## Aedes aegypti 5571419 – dynamin GTPase

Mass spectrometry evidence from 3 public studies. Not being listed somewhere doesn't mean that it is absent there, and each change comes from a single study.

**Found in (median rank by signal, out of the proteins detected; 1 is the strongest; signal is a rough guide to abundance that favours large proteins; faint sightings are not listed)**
testis (Aedes aegypti with Wolbachia pipientis) [#490 of 2400 (1 study)]
midgut [#690 of 2900 (1 study)]
Aag-2 cells [#480 of 1400 (1 study)]
Aag-2 cells (Aedes aegypti with Chikungunya virus) [#460 of 1300 (1 study)]

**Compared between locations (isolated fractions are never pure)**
Aedes aegypti; early embryo vs testis: 12× lower (n=3)